vps1302 (Intermembrane lipid transfer protein vps1302), Schizosaccharomyces pombe

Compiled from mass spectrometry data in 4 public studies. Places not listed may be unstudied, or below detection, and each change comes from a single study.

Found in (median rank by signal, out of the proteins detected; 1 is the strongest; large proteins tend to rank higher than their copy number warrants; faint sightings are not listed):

- cultured cells [rank 980 of 3000 (2 studies, 920 to 1000)]

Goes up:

- phosphate-free medium for 4 h vs before starvation, in Schizosaccharomyces pombe whole-cell lysates: 1.6-fold
- phosphate-free medium for 8 h vs before starvation, in Schizosaccharomyces pombe whole-cell lysates: 2.2-fold
- phosphate-free medium for 12 h vs before starvation, in Schizosaccharomyces pombe whole-cell lysates: 2.4-fold
- phosphate-free medium for 24 h vs before starvation, in Schizosaccharomyces pombe whole-cell lysates: 2.3-fold

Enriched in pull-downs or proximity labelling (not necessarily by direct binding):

- Epe1-GFP pull-down vs untagged control, in anti-GFP pull-downs from Schizosaccharomyces pombe cells: quantified only in Epe1-GFP (n=3)